**F42H10.6 Putative esterase F42H10.6 in Caenorhabditis elegans**

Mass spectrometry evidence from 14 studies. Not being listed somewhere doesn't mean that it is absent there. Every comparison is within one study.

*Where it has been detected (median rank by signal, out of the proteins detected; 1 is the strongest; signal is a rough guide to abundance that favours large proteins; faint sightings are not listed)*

• larva | rank 1400 of 3300 (1 study)
• whole body | rank 2400 of 5300 (4 studies, 2000 to 3300)
• L4 larva | rank 2600 of 6000 (1 study)
• whole animal | rank 2600 of 5200 (2 studies, 2000 to 3300)
• dauer larva | rank 2200 of 3100 (1 study)
• young adult | rank 2800 of 5200 (2 studies, 2400 to 3200)
• whole organism | rank 2900 of 4800 (4 studies, 2300 to 3100)

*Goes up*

• L3 larvae (exiting dauer) vs dauer larvae — whole daf-2(e1370) mutant Caenorhabditis elegans larvae — 3.4× (n=3)
• day 5 vs day 1 of adulthood, wild type — whole adult C. elegans worms — 3.1× (n=4)